# SCO2011 (Branched chain amino acid transport ATP-binding protein) in Streptomyces coelicolor

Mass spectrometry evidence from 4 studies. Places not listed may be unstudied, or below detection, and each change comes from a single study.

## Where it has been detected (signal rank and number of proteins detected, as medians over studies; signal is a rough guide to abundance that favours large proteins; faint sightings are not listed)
cultured cells | no. 650 of 1900 (4 studies, 430 to 940)

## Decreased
Streptomyces coelicolor colonies grown on SFM agar | strain 2H1I vs wild type | 1.9-fold (n=3)
Streptomyces coelicolor colonies grown on SFM agar | strain 8H1B vs wild type | 1.6-fold (n=3)
Streptomyces coelicolor colonies grown on SFM agar | strain 9H1A vs wild type | 2.3-fold (n=3)
Streptomyces coelicolor colonies grown on SFM agar | strain 9H1B vs wild type | 1.8-fold (n=3)